## TG 20:0_18:1_18:2

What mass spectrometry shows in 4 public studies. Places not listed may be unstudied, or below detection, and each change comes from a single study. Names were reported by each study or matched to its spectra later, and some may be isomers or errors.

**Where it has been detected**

aerial parts (Arabidopsis thaliana)  1 study
latex (Hevea brasiliensis)  1 study
latex (Hevea guianensis)  1 study
latex (Hevea pauciflora)  1 study
latex (Hevea spruceana)  1 study
bone (Homo sapiens)  1 study
brown adipose tissue (Mus musculus)  1 study
white adipose tissue (Mus musculus)  1 study
liver (Mus musculus)  1 study

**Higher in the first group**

liver of chow-fed mice | hepatocyte-specific Fitm2 knockout vs floxed control | 3.2x (n=5)